## CTNNBL1, Catenin beta like 1, Sus scrofa

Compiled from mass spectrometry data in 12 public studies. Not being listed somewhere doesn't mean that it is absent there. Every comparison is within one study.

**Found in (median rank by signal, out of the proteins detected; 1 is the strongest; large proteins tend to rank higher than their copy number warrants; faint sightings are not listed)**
pancreatic ductal organoids | rank 520 of 8300 (1 study)
endometrium | rank 1100 of 5100 (1 study)
lung | rank 1800 of 6100 (1 study)
distal colon | rank 1700 of 3200 (1 study)
stomach fundus | rank 1500 of 2400 (1 study)
IPEC-J2 cells (Sus scrofa with Salmonella enterica) | rank 1400 of 2100 (1 study)
pancreas | rank 2500 of 6500 (2 studies, 2000 to 3000)
duodenum | rank 2000 of 3500 (1 study)
peripheral blood mononuclear cells | rank 1800 of 2800 (1 study)
anterior pituitary cells | rank 2800 of 6400 (1 study)
stomach pylorus | rank 2000 of 3000 (1 study)
proximal colon | rank 2300 of 3500 (1 study)
liver | rank 3000 of 5600 (1 study)
longissimus dorsi muscle | rank 2900 of 5100 (1 study)
lung | rank 3100 of 4600 (1 study)

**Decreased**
longissimus dorsi muscle of large-body Lijiang pigs; 6 months vs 0 months old, large-body Lijiang pigs: 1.5× (n=3)